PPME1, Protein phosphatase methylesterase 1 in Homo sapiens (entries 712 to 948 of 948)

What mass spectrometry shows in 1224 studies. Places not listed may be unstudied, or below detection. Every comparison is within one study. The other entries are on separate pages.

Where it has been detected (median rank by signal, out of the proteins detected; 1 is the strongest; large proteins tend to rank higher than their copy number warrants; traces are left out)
  monocyte-derived mature dendritic cells [no. 2600 of 3900 (1 study)]
  iPSC-derived cardioids [no. 2900 of 4600 (1 study)]
  OCI-AML5 cells [no. 3200 of 5900 (1 study)]
  AML blasts [no. 3200 of 5800 (2 studies, 2400 to 4000)]
  tonsil [no. 3000 of 5000 (1 study)]
  SKM-1 cells [no. 3300 of 6000 (1 study)]
  bronchoalveolar lavage fluid [no. 2900 of 4600 (1 study)]
  aortic valve [no. 2700 of 3800 (1 study)]
  Huh7 cells (Homo sapiens with MERS coronavirus) [no. 3600 of 6900 (1 study)]
  temporal artery [no. 2800 of 4200 (1 study)]
  CD4+ CAR-T cells [no. 3200 of 5100 (1 study)]
  kidney tubules [no. 3100 of 5000 (1 study)]
  induced hepatocytes [no. 3400 of 5900 (1 study)]
  OCI-AML2 cells [no. 3500 of 6100 (1 study)]
  kidney cortex [no. 3600 of 6200 (1 study)]
  exocrine pancreas parenchyma [no. 3600 of 5900 (1 study)]
  aortic smooth muscle cells [no. 3500 of 5300 (1 study)]
  pancreatic stroma [no. 3600 of 5300 (1 study)]
  liver spheroids [no. 3800 of 5900 (1 study)]
  N/TERT-1 keratinocytes [no. 4700 of 6900 (1 study)]

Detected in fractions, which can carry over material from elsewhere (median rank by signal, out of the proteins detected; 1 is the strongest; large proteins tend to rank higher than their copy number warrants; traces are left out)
  MDA-MB-231 cells, cytosol [no. 420 of 4200 (1 study)]
  U2OS cells, nucleus [no. 420 of 3100 (1 study)]
  HCC4018 cells, culture medium [no. 300 of 1500 (1 study)]
  MDA-MB-231 cells, culture medium [no. 440 of 2500 (2 studies, 110 to 780)]
  IMR-90 cells, soluble fraction [no. 770 of 7100 (1 study)]
  fibroblasts, cytosol (Homo sapiens with Murine respirovirus) [no. 720 of 5900 (1 study)]
  SiHa cells, cytoplasm [no. 440 of 2200 (1 study)]
  fibroblasts, cytosol [no. 810 of 6100 (1 study)]
  brain, sarkosyl-insoluble fraction [no. 580 of 2500 (1 study)]
  myotubes, culture medium [no. 580 of 2500 (1 study)]
  angular gyrus, Sarkosyl-soluble fraction [no. 750 of 4000 (1 study)]
  spinal cord, synaptoneurosomes [no. 950 of 5500 (1 study)]
  SU-DHL-5 cells, chromatin [no. 760 of 3400 (1 study)]
  MIA PaCa-2 cells, soluble fraction [no. 590 of 2000 (1 study)]
  SW480 cells, culture medium [no. 940 of 5100 (1 study)]
  BEAS-2B cells, cytoplasm [no. 830 of 3800 (1 study)]
  cerebral cortex, synaptoneurosomes [no. 1000 of 5400 (1 study)]
  HEK293F cells, cytosol [no. 760 of 2900 (1 study)]
  LNCaP cells, extracellular vesicles [no. 900 of 3800 (1 study)]
  HCT116 cells, cytoplasm [no. 820 of 3000 (2 studies, 740 to 900)]
  HEK293 cells, cytosol [no. 890 of 3500 (1 study)]
  iPSC-derived astrocytes, extracellular vesicles [no. 930 of 3600 (1 study)]
  Jurkat cells, extracellular vesicles [no. 970 of 3600 (1 study)]
  iPSC-derived astrocytes, culture medium [no. 910 of 3100 (1 study)]
  angular gyrus, sarkosyl-insoluble fraction [no. 1500 of 7500 (1 study)]
  colorectal cancer cell lines, culture medium [no. 1100 of 4100 (1 study)]
  engineered vascular tissue, soluble extract [no. 1600 of 8100 (1 study)]
  HEK293 cells, soluble fraction [no. 1200 of 4300 (1 study)]
  engineered vascular tissue, ECM-enriched extract (guanidine) [no. 1700 of 7800 (1 study)]
  HEK293F cells, cytoplasm [no. 1500 of 5700 (1 study)]
  neuroblastoma xenograft, plasma membrane [no. 1300 of 4400 (1 study)]
  HBEC34-KT cells, culture medium [no. 1400 of 5000 (1 study)]
  MDA-MB-231 cells, nucleus [no. 1400 of 4600 (1 study)]
  K562 cells, NP-40-soluble fraction [no. 1500 of 5400 (1 study)]
  A549 cells, late endosomes (Homo sapiens with Influenza A virus) [no. 1800 of 7200 (1 study)]
  A549 cells, early endosomes (Homo sapiens with Influenza A virus) [no. 2000 of 7400 (1 study)]

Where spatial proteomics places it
  cytosol [U2OS cells, NCI-H2009 cells, Flp-In 293 cells, HEK293 cells, THP-1 cells, HaCaT cells, iPSC-CMs, CFBE41o- cells, A549 cells]

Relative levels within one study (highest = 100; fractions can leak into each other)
  ABC-1 cells 100, PC-3 cells 69, RERF-LC-KJ cells 19
  T47D cells 100, HCC38 cells 90, MDA-MB-157 cells 82, SUM149PT cells 71, down to HCC1419 cells 46
  MDA-MB-231 cells 100, MDA-MB-468 cells 90, HCC1599 cells 65, HCC2157 cells 65, down to HCC1937 cells 48
  hepatic stellate cells 100, liver sinusoidal endothelial cells 14, Kupffer cells 9, hepatocytes 2
  Caki-1 cells 100, ACHN cells 24, Caki-2 cells 15, A-498 cells 6, down to ECRF24 cells 3
  ME-1 cells 100, KG-1a cells 92, NB4 cells 87, HEL92.1.7 cells 85, down to OCI-AML2 cells 28
  G-361 cells 100, A375 cells 80, SK-MEL-1 cells 76, SK-MEL-3 cells 68, down to SH-4 cells 44
  NALL-1 cells 100, RPMI-8402 cells 97, COG-LL-394h cells 85, ALL-PO cells 77, down to SEM cells 44
  TT cells 100, COR-L24 cells 92, KYSE-270 cells 44, SU.86.86 cells 24
  U2OS cells 100, HCT116 cells 90, HEK293T cells 74, RPE1 cells 57
  HLF cells 100, SNU-182 cells 39, HLE cells 34, SNU-387 cells 23, down to Hep3B cells 4
  BLM cells 100, SK-MEL-2 cells 82, K562 cells 71, SK-MEL-147 cells 53, down to MCF7 cells 34
  PANC-1 cells 100, AsPC-1 cells 69, HPAC cells 56, MIA PaCa-2 cells 54, down to Panc 10.05 cells 44
  K562 cells 100, LNCaP cells 98, RKO cells 87, U2OS cells 82, down to HEK293 cells 18
  HLF cells 100, SNU-182 cells 39, HLE cells 35, SNU-387 cells 23, down to Hep3B cells 4
  NCI-H23 cells culture medium 100, NCI-H1437 cells culture medium 74, NCI-H1975 cells culture medium 45
  PANC-1 cells 100, PANC-1 and stellate cell co-culture 86
  SK-OV-3 cells 100, JHOC-5 cells 22, CaOV3 cells 22, A2780 cells 20, down to IGROV1 cells 13
  reticulocytes 100, bone marrow reticulocytes 81, red blood cells 29
  fractions of neural stem cells: cytosol 100, whole 99, nucleus 31
  K562 cells 100, MOLM-16 cells 43, NOMO-1 cells 36
  MDA-MB-231 cells 100, BT-549 cells 34, MCF10A cells 30

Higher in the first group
  human A375 melanoma cells | riboflavin-deficient vs 1 µM riboflavin medium, 144 h | 1.6-fold (n=5)
  human A549 lung adenocarcinoma cells | cisplatin-resistant vs control | 2-fold (n=3)
  primary B cells isolated from human peripheral blood and cultured | EBV infection (14 days) vs uninfected | 1.6-fold (n=3)
  primary B cells isolated from human peripheral blood and cultured | EBV infection (28 days) vs uninfected | 1.3-fold (n=3)
  large extracellular vesicles isolated from blood plasma of healthy adults | 7 days storage vs immediate processing, citrate tube | quantified only in Citrate 7 d (n=3)
  human Calu-3 cells | SARS-CoV-2 infection (24 h) vs mock | 1.5-fold (n=3)
  human cerebral organoids derived from stem cells | day 43 vs day 0 of differentiation | 1.4-fold (n=4)
  human cerebral organoids derived from stem cells | day 70 vs day 0 of differentiation | 1.8-fold (n=4)
  human cerebral organoids derived from stem cells | day 120 vs day 0 of differentiation | 1.8-fold (n=4)
  colorectal adenocarcinoma tissue of colorectal cancer patients vs colonic mucosa of colorectal cancer patients | colorectal adenocarcinoma vs matched benign colonic mucosa | 1.7-fold (n=15)
  10-week cortical organoids differentiated from human induced pluripotent stem cells vs human induced pluripotent stem cells (UCLiOO017-A-1 line) | cortical organoids (IDMA medium) vs undifferentiated iPSCs | 1.7-fold (n=3)
  embryoid bodies differentiated from human HS980 embryonic stem cells vs human HS980 embryonic stem cells | embryoid body differentiation vs undifferentiated stem cells | 1.4-fold (n=3)
  FACS-sorted erythroid cells from in vitro differentiation of human CD34+ hematopoietic stem and progenitor cells | polychromatophilic stage vs late basophilic stage | 1.7-fold (n=4)
  patient-derived GNS166 glioma stem cells | 5 µM DDI199 (48 h) vs untreated | 2.2-fold (n=3)
  human HCC827 lung adenocarcinoma cells | gefitinib-resistant HCC827/GR vs parental HCC827 | 2-fold (n=3)
  human HCT116 colorectal cancer cells | BRG1 knockout after 8 months vs early time point | 1.6-fold (n=2)
  human HCT116 colorectal cancer cells | CSC-enriched spheroids in serum-free 3D culture vs adherent parental cells in serum-containing medium | 2.9-fold (n=3)
  human HEK293T cells | MG132 vs DMSO in cysteine-free medium | 1.8-fold (n=4)
  human hematopoietic stem cells cultured ex vivo | day 11 vs day 7 of culture | 2.5-fold (n=4)
  immature hepatocytes (day 16 of differentiation) derived from human embryonic stem cells | HNF4A DNA-binding domain deletion vs wild type, at day 16 | 1.9-fold (n=4)
  human hTERT RPE-1 retinal pigment epithelial cells | ionizing radiation-induced senescence vs proliferating cells | 1.5-fold (n=4)
  human imBMEP-A immortalized bone marrow erythroid progenitor cells | day 7 vs day 0 of differentiation | 1.9-fold (n=8)
  proliferative early-passage human IMR90 lung fibroblasts | DMAG-17 (3 days) vs untreated | 2-fold (n=3)
  human hiPSC-derived Ngn2-induced neurons vs human hiPSCs | Ngn2-induced neurons (18 days) vs hiPSCs | 3-fold (n=2)
  H9 human embryonic stem cells differentiating into induced neurons by NGN2 induction | day 1 vs day 0 of neuronal differentiation | 1.3-fold (n=2)
  H9 human embryonic stem cells differentiating into induced neurons by NGN2 induction | day 2 vs day 0 of neuronal differentiation | 1.7-fold (n=2)
  H9 human embryonic stem cells differentiating into induced neurons by NGN2 induction | day 4 vs day 0 of neuronal differentiation | 2.4-fold (n=2)
  H9 human embryonic stem cells differentiating into induced neurons by NGN2 induction | day 6 vs day 0 of neuronal differentiation | 2.6-fold (n=2); this study has 3 more such comparisons
  human iPSC-derived NGN2-induced glial-free excitatory neurons (igNeurons) differentiated from iPSCs | 9 days of differentiation vs undifferentiated iPSCs | 2.5-fold (n=3)
  human iPSC-derived NGN2-induced glial-free excitatory neurons (igNeurons) differentiated from iPSCs | day 40 neurons vs undifferentiated iPSCs | 1.9-fold (n=3)
  human iPSC-derived cells carrying doxycycline-inducible NGN2, cultured feeder-free | day 7 of neuronal induction vs undifferentiated iPSCs | 2.9-fold (n=3)
  human iPSC-derived cells carrying doxycycline-inducible NGN2, cultured feeder-free | day 14 of neuronal induction vs undifferentiated iPSCs | 2.3-fold (n=3)
  decellularized extracellular matrix deposited by iPSC-derived cardiac fibroblasts | pro-fibrotic conditions (no bFGF, higher seeding density) vs control (bFGF) | 6.3-fold (n=3)
  human KOLF2.1J iPSCs differentiated into neurons in culture | day 3 of neuronal differentiation vs undifferentiated iPSCs | 2-fold (n=5)
  human KOLF2.1J iPSCs differentiated into neurons in culture | day 7 of neuronal differentiation vs undifferentiated iPSCs | 1.8-fold (n=5)
  human KOLF2.1J iPSCs differentiated into neurons in culture | day 10 of neuronal differentiation vs undifferentiated iPSCs | 2.3-fold (n=5)
  human KOLF2.1J iPSCs differentiated into neurons in culture | day 14 of neuronal differentiation vs undifferentiated iPSCs | 2.5-fold (n=5); this study has 2 more such comparisons
  human K029A melanoma cells | chronic BRAF-inhibitor resistant vs parental, both DMSO-treated | 3.3-fold (n=3)
  human K029A melanoma cells | pitavastatin plus GGPP vs pitavastatin alone, in BRAF-inhibitor resistant cells | 1.3-fold (n=3)
  liver tissue from patients with hepatocellular carcinoma | hepatocellular carcinoma tumor vs adjacent non-tumor tissue | 2.9-fold (n=124)
  human LNCaP prostate cancer cells vs human RWPE-1 benign prostate epithelial cells | LNCaP prostate cancer cells vs benign RWPE-1 cells, both in MEM | 1.6-fold (n=3)
  early-stage non-small cell lung cancer tumours | large cell neuroendocrine carcinoma vs adenocarcinoma | 1.4-fold (n=10)
  serum-free culture medium of human MDA-MB-231 breast cancer cells | palbociclib (7 days) vs DMSO | 1.3-fold (n=3)
  human MDA-MB-231 breast cancer cells | Melbourne Medium vs conventional DMEM, both in 2D culture | 1.8-fold (n=4)
  human MDA-MB-231 breast cancer cells vs human MCF-10A breast epithelial cells | MDA-MB-231 triple-negative breast cancer cells vs non-tumorigenic MCF-10A cells | 3.4-fold (n=9)
  human MO3.13 oligodendroglial cell line | PMA (96 h) vs untreated | 2.2-fold (n=3)
  human MO3.13 oligodendroglial cell line | PMA vs untreated | 1.9-fold (n=3)
  primary human myotubes differentiated in culture from skeletal muscle myoblasts in serum-free medium | IGF1 supplementation vs none, day 3 of differentiation | 1.9-fold (n=4)
  primary human myotubes differentiated in culture from skeletal muscle myoblasts in serum-free medium | IGF1 supplementation vs none, day 5 of differentiation | 1.5-fold (n=4)
  primary human myotubes differentiated in culture from skeletal muscle myoblasts in serum-free medium | day 10 vs day 1 of differentiation, without IGF1 | 1.9-fold (n=4)
  primary human myotubes differentiated in culture from skeletal muscle myoblasts in serum-free medium | day 10 vs day 1 of differentiation, with IGF1 | 2.5-fold (n=4)
  human PANC-1 pancreatic cancer cells | RMC-7977 (168 h) vs DMSO | 1.6-fold (n=3)
  formalin-fixed paraffin-embedded pancreas tissue from people | acinar cell carcinoma vs normal | 1.6-fold (n=9)
  formalin-fixed paraffin-embedded pancreas tissue from people | pancreatoblastoma vs normal | 1.6-fold (n=9)
  formalin-fixed paraffin-embedded pancreas tissue from people | pancreatic ductal adenocarcinoma vs normal | 1.7-fold (n=9)
  human PaTu-8902 pancreatic cancer cells | 5 uM brequinar (7 days) vs DMSO | 1.6-fold (n=3)
  human RD embryonal rhabdomyosarcoma cells | STAU1 knockdown vs control | 4.5-fold (n=3)
  human RPE1 cells arrested in G1 with palbociclib | palbociclib 6 days vs 2 days | 1.4-fold (n=3)
  human RPE1 cells arrested in G1 with palbociclib | palbociclib alone (enlarged) vs palbociclib plus Torin1 for 6 days | 1.4-fold (n=3)
  human SH-SY5Y neuroblastoma cells | differentiated vs undifferentiated, wild type | 1.5-fold (n=3)
  full-thickness skin biopsies from leg wounds of healthy older adults | 2 days after wounding vs 1 day after wounding | 1.3-fold (n=14)
  full-thickness skin biopsies from leg wounds of healthy older adults | 7 days after wounding vs 1 day after wounding | 1.4-fold (n=14)
  human naive pluripotent stem cells differentiated in 2D culture toward trophectoderm | 2% DMSO vs N2B27 medium without DMSO | 2.6-fold

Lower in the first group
  human A1847 ovarian cancer cells | dBET6-resistant vs parental | 3.8-fold (n=4)
  human A1847 ovarian cancer cells | thalidomide-degrader-resistant vs parental | 2.5-fold (n=4)
  human A673 Ewing sarcoma cells | 3D culture vs 2D adherent culture, control shGFP cells | 1.3-fold (n=3)
  primary human brain astrocytes cultured from healthy cortical tissue | SARS-CoV-2 infection vs mock | 2.1-fold (n=3)
  primary human brain astrocytes cultured from healthy cortical tissue | HIV-1 and SARS-CoV-2 co-infection vs mock | 2.7-fold (n=3)
  human neocortex-derived neuroepithelial stem cell cultures | 120 days of differentiation vs undifferentiated stem cells | 1.8-fold (n=2)
  frontal cortex tissue homogenates from human donors | Alzheimer's disease (Braak 4-6) vs non-demented controls (Braak 0-3) | 1.8-fold (n=30)
  frontal cortex tissue homogenates from human donors | cerebral amyloid angiopathy vs non-demented controls (Braak 0-3) | 2.6-fold (n=5)
  human HFF-1 foreskin fibroblasts | HCMV infection (72 h) vs mock, in ZAP knockout cells | 1.5-fold (n=4)
  human HFFF-TERT fibroblasts | MG132 (from 2 h after infection) vs no MG132, in vaccinia virus infection at 12 h | 1.5-fold (n=3)
  human HMC3 microglial cells | Torin2 (24 h) vs DMSO | 1.6-fold (n=3)
  human Huh7 hepatoma cells | MERS-CoV infection (24 h) vs mock | 1.5-fold (n=3)
  human iPSC-derived cardiomyocytes | day 60 vs day 5 of maturation, cTnC D65A mutant | 8.4-fold (n=3)
  human Ff-I01 iPSCs differentiated into hepatocyte-like cells in 2D culture | day 7 of differentiation vs day 0 iPSCs | 2-fold (n=3)
  human Ff-I01 iPSCs differentiated into hepatocyte-like cells in 2D culture | day 9 of differentiation vs day 0 iPSCs | 2-fold (n=3)
  human Ff-I01 iPSCs differentiated into hepatocyte-like cells in 2D culture | day 11 of differentiation vs day 0 iPSCs | 2.5-fold (n=3)
  human Ff-I01 iPSCs differentiated into hepatocyte-like cells in 2D culture | day 13 of differentiation vs day 0 iPSCs | 2.6-fold (n=3); this study has 2 more such comparisons
  human JMSU1 bladder cancer cells | erdafitinib-resistant vs parental | 1.9-fold (n=3)
  immortalized human KM155C25 skeletal muscle satellite cells | differentiation day 3 (72 h) vs proliferating myoblasts (day -1) | 1.3-fold (n=3)
  immortalized human KM155C25 skeletal muscle satellite cells | differentiation day 4 (96 h) vs proliferating myoblasts (day -1) | 1.4-fold (n=3)
  human MDA-MB-231 triple-negative breast cancer cells | radioresistant vs parental (radiosensitive) | 2.3-fold (n=3)
  human MHH-ES-1 Ewing sarcoma cells with doxycycline-inducible EWSR1-FLI1 shRNA | doxycycline-induced EWSR1-FLI1 knockdown vs untreated | 2-fold (n=3)
  human erythrocytes isolated from peripheral blood vs human circulating reticulocytes isolated from peripheral blood | erythrocytes vs circulating reticulocytes | 3.4-fold (n=4)
  human ReNcell neural stem cells differentiated into neurons | day 18 vs day 0 of neuronal induction, 2D culture | 1.4-fold (n=2)
  human ReNcell neural stem cells differentiated into neurons | day 8 vs day 0 of neuronal induction, 3D culture | 1.5-fold (n=2)
  human ReNcell neural stem cells differentiated into neurons | day 18 vs day 0 of neuronal induction, 3D culture | 1.8-fold (n=2)
  human SH-SY5Y neuroblastoma cells | retinoic acid in 10% FBS for 6 days vs undifferentiated | 1.6-fold (n=3)
  human SH-SY5Y neuroblastoma cells | differentiation for 10 days vs undifferentiated, wild type | 2.6-fold (n=3)
  human SK-MEL-2 melanoma cells | CDS2 knockout vs control sgRNA | 1.8-fold (n=4)
  human SW620 colorectal adenocarcinoma cells vs human SW480 colorectal adenocarcinoma cells | SW620 vs SW480 cells | 2.5-fold (n=3)
  formalin-fixed paraffin-embedded testis biopsies from men with azoospermia | Sertoli cell only syndrome vs obstructive azoospermia with normal spermatogenesis | 1.9-fold (n=9)

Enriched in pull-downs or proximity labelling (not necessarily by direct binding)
  streptavidin pull-downs of biotinylated proteins from human cells expressing TurboID constructs | TurboID-KCNK3 pull-down vs YFP or empty-vector control | 2.3-fold (n=4)
  streptavidin pull-downs of biotinylated proteins from human HEK293 Flp-In T-REx cells carrying BirA*-FLAG-HDLBP | BirA*-FLAG-HDLBP induced (doxycycline) vs uninduced, both with biotin | quantified only in HDLBP BioID (n=2)
  streptavidin pull-downs of biotinylated proteins from human HEK293 cells | TurboID-CFTR WT pull-down vs non-transfected cells | quantified only in TurboID-CFTR WT (n=4)
  anti-HA pull-downs from human HEK293T AIFM1 knockout cells | AIFM1-HA pull-down vs mock | quantified only in AIFM1-HA (n=4)
  anti-FLAG pull-downs from human HEK293T cells | NUDT5-3xFlag pull-down vs untagged control pull-down | 2.8-fold (n=3, technical repeats)
  anti-FLAG pull-downs from human HEK293T cells | NUDT5 Y74F-3xFlag pull-down vs untagged control pull-down | 2.7-fold (n=3, technical repeats)
  probe-labelled protein enrichments from human HEK293T cells | N3pSof probe (100 µM) vs DMSO | 2.1-fold (n=4)
  probe-labelled protein enrichments from human HEK293T cells | N3pSof probe (200 µM) vs DMSO | 2.8-fold (n=4)
  probe-labelled protein enrichments from human HEK293T cells | proN6pA probe (100 µM) vs DMSO | 2.4-fold (n=4)
  lung tumor tissue of non-small cell lung cancer patients | probe-labelled vs no-probe control, in tumor tissue | quantified only in Tumor probe (n=10)
  FLAG-GFP tandem affinity purifications from human MCF10A cells | FLAG-GFP PPP2R1A pull-down vs FLAG-GFP alone | quantified only in MCF10A PPP2R1A (n=3)
  FLAG-GFP tandem affinity purifications from human MDA-MB-231 cells | FLAG-GFP PPP2R1A pull-down vs FLAG-GFP alone | quantified only in MDA PPP2R1A (n=3)
  streptavidin pull-downs of biotinylated proteins from human MRC-5/hTERT lung fibroblasts expressing TurboID fusions | IFNAR2-TurboID vs Lyn11-GFP-TurboID, no IFN-α2 | quantified only in IFNAR2 0 min (n=3)
  streptavidin pull-downs of biotinylated proteins from human MRC-5/hTERT lung fibroblasts expressing TurboID fusions | IFNAR2-TurboID vs Lyn11-GFP-TurboID, both with IFN-α2 for 20 min | quantified only in IFNAR2 20 min (n=3)
  streptavidin pull-downs of biotinylated proteins from human MRC-5/hTERT lung fibroblasts expressing TurboID fusions | IRF9-TurboID vs TurboID-GFP, both with IFN-α2 for 120 min | 5.1-fold (n=3)
  anti-V5 pull-downs from human OVCAR5 ovarian cancer cells | V5-CT45 pull-down vs V5 alone | quantified only in OVCAR5 V5-CT45 (n=3)
  anti-GFP pull-downs from human U2OS cells | GFP-FAM134B pull-down vs GFP alone | quantified only in FAM134B DMSO (n=3)
  streptavidin pull-downs from human U2OS Flp-In T-REx cells expressing TurboID fusions, induced with tetracycline for 24 h | TurboID-TAp53β pull-down vs TurboID alone | quantified only in TAp53β (n=3)
  streptavidin pull-downs from human U2OS Flp-In T-REx cells expressing TurboID fusions, induced with tetracycline for 24 h | TurboID-Δ133p53α pull-down vs TurboID alone | quantified only in Δ133p53α (n=3)
  streptavidin pull-downs from human U2OS Flp-In T-REx cells expressing TurboID fusions, induced with tetracycline for 24 h | TurboID-Δ40p53α pull-down vs TurboID alone | quantified only in Δ40p53α (n=3)

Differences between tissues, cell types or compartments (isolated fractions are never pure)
  extracellular vesicles isolated by density gradient from postmortem brain tissue of individuals with Alzheimer's disease | density fraction 4 (endo-lysosomal-enriched EVs) vs fraction 1 (plasma membrane-enriched EVs) | 3.3-fold higher (n=8)
  Homo sapiens CD4+ T cells | nucleus vs cytosol, resting cells | 5.2-fold lower (n=3)
  Homo sapiens CD4+ T cells | membrane/organelle fraction vs cytosol, resting cells | 3.9-fold lower (n=3)
  cortical brain tissue of healthy adult humans | isolated cerebral vessels vs bulk cortical tissue | 8.6-fold lower (n=4)
  Homo sapiens cultured cells | nucleus vs cytoplasm in mock-infected cells | 36-fold lower (n=4)
  Homo sapiens | cultured fibroblasts vs cultured keratinocytes | 2.6-fold higher (n=5)
  Homo sapiens | fibroblasts vs iPSCs | 1.5-fold higher (n=3)
  Homo sapiens | HCT116 vs HCT15 cells, both with BSA vehicle | 1.9-fold higher (n=6)
  Homo sapiens HEK293F cells | nuclear fraction vs cytoplasmic fraction | 2.5-fold lower (n=4)
  human HEK293T cells expressing cleavable epitope-tagged REEP5 | microsomes vs cell lysate | 1.4-fold lower (n=3)
  Homo sapiens | hepatic stellate cells vs hepatocytes | 48-fold higher (n=3)
  Homo sapiens | HLE cells vs PH5CH hepatocytes | 3-fold higher (n=3)
  Homo sapiens | HT-29 cells vs iPSCs | 1.4-fold higher (n=3)
  Homo sapiens iPSC-derived cortical neurons | neurites vs somata, wild-type ZNF804A | 1.7-fold higher (n=5)
  Homo sapiens | liver sinusoidal endothelial cells vs hepatocytes | 9.1-fold higher (n=3)
  Homo sapiens | MCF-7 vs HEK293 cells | 1.6-fold higher (n=3)
  extracellular vesicles from human MDA-MB-231 breast cancer cells | MoVes vs small EVs | 1.6-fold lower (n=3)
  human neural stem cells | nucleus vs whole cell input | 2.8-fold lower (n=4)
  human neural stem cells | nucleus vs cytosol | 3.3-fold lower (n=4)
  Homo sapiens | hSYN1::dTomato+ neurons vs SOX2::EGFP+ progenitors at day 40 | 1.3-fold higher (n=3)
  Homo sapiens | hSYN1::dTomato+ neurons vs SOX2::EGFP+ progenitors at day 60 | 1.3-fold higher (n=3)
  Homo sapiens | islets vs exocrine tissue, non-pregnant | 1.7-fold higher (n=6)
  Homo sapiens | RKO cells vs iPSCs | 1.5-fold higher (n=3)
  human SW480 colorectal cancer cells | small extracellular vesicles vs cell lysate | 4.4-fold lower (n=3)

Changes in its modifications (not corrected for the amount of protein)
  S15 phosphorylation (Q9Y570): human cardiac myocytes (HCM) in culture | 10% serum (10 min) vs untreated | 2.3-fold higher (n=4)
  S15 phosphorylation (Q9Y570): human DLD-1 cells | 10% serum (10 min) vs untreated | 2.8-fold higher (n=4)
  S15 phosphorylation (Q9Y570): human ML-1 cells | 10% serum (10 min) vs untreated | 2.8-fold higher (n=4)
  S22 phosphorylation (Q9Y570): human DLD-1 cells | 10% serum (10 min) vs untreated | 2.8-fold lower (n=4)
  S243 phosphorylation (Q9Y570): human 59M ovarian cancer cells | CT45 siRNA vs control siRNA, untreated | 3.1-fold lower (n=4)
  S243 phosphorylation (Q9Y570): human ACHN kidney cancer cells with RICTOR shRNA vs human ACHN kidney cancer cells with scrambled shRNA | RICTOR shRNA vs scrambled shRNA, both not irradiated | 6.8-fold higher (n=4)
  S243 phosphorylation (Q9Y570): human ACHN kidney cancer cells with RICTOR shRNA vs human ACHN kidney cancer cells with scrambled shRNA | RICTOR shRNA vs scrambled shRNA, both after ionizing irradiation | 7.4-fold higher (n=4)
  S243 phosphorylation (Q9Y570): human OVCAR5 ovarian cancer cells | cisplatin for 24 h vs untreated, V5-CT45 cells | 1.6-fold lower (n=4)
  S243 phosphorylation (Q9Y570): human retinal pigment epithelial cells | USP7 inhibitor (2 h) vs untreated | 1.8-fold higher (n=3)
  S243 phosphorylation (Q9Y570): human retinal pigment epithelial cells | USP7 inhibitor (4 h) vs untreated | 1.6-fold higher (n=2)
  S243 phosphorylation (Q9Y570): human retinal pigment epithelial cells | okadaic acid vs untreated | 2.2-fold higher (n=3)
  S243 phosphorylation (Q9Y570): human RPE-1 retinal pigment epithelial cells | DYRK1A(WT)-SFB overexpression vs parental | 1.4-fold higher (n=4)
  S243 phosphorylation (Q9Y570): human RPE-1 retinal pigment epithelial cells | kinase-dead DYRK1A(K188R)-SFB vs wild-type DYRK1A-SFB overexpression | 1.4-fold lower (n=4)
  S243 phosphorylation (Q9Y570): differentiated human SGBS adipocytes at day 12 | 2 µM rosiglitazone vs solvent control | 2.9-fold higher (n=4)
  S243 phosphorylation (Q9Y570): differentiated human SGBS adipocytes at day 12 vs human SGBS preadipocytes | differentiated adipocytes (solvent) vs preadipocytes | 15-fold lower (n=4)
  S243 phosphorylation (Q9Y570): human SW-480 colorectal adenocarcinoma cells | LB-100 (4 µM, 12 h) vs untreated | 1.7-fold higher (n=4)
  S243 phosphorylation (Q9Y570): CMAS knockout THP-1 macrophages stimulated with LPS | lipid-tethered Siglec-9 glycopolypeptide vs vehicle, both with LPS for 5 min | 2.2-fold higher (n=3)
  S42 phosphorylation (Q9Y570): human OVCAR5 ovarian cancer cells | cisplatin for 24 h vs untreated, V5-CT45 cells | 3.9-fold lower (n=4)
  S42 phosphorylation (Q9Y570): human PANC-1 pancreatic carcinoma cells | vvDD-IL2 vaccinia virus infection vs mock | 1.7-fold lower (n=4)
  T242 phosphorylation (Q9Y570): human MIA PaCa-2 pancreatic cancer cells | MRTX1257 (24 h) vs DMSO | 1.5-fold higher (n=4)